## TG 18:1_33:2

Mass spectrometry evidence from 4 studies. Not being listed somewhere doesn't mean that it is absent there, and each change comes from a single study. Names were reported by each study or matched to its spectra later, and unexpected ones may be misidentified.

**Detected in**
- blood serum (Bos taurus) — 1 study
- blood plasma (Homo sapiens) — 1 study
- blood plasma (Mus musculus) — 1 study
- liver (Rattus norvegicus) — 1 study

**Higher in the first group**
- long-chain triglyceride ketogenic diet vs control diet [plasma of mice bearing WM3000 human melanoma xenografts]: 1.5x (n=12)
- long-chain triglyceride ketogenic diet vs control diet [plasma of mice bearing WM47 human melanoma xenografts]: 1.8x (n=7)